## clone 1.14 – Titin, Drosophila melanogaster

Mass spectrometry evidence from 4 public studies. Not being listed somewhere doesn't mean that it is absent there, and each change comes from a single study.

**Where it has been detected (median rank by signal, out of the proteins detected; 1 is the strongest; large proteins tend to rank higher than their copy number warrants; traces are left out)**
- testis | rank 1300 of 5700 (1 study)
- embryo | rank 820 of 1600 (1 study)

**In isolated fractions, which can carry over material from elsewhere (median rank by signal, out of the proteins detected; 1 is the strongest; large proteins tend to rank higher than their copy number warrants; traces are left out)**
- embryo, nucleus | rank 760 of 3600 (1 study)
- S2 cells, lipid droplets | rank 1200 of 4100 (1 study)